== nrdD Anaerobic Ribonucleoside-triphosphate reductase in Methanococcus maripaludis ==

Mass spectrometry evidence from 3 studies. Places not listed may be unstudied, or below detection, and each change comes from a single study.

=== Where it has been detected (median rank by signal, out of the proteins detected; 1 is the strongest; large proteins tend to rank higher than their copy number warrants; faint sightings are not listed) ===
- cultured cells  #58 of 730 (3 studies, 50 to 360)
- cultured cells (Methanococcus maripaludis with Desulfovibrio vulgaris)  #690 of 3000 (1 study)

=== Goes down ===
- HR2 coculture sample 1000 vs ancestral coculture [syntrophic coculture of Methanococcus maripaludis and Desulfovibrio vulgaris]: 2.1-fold (n=5)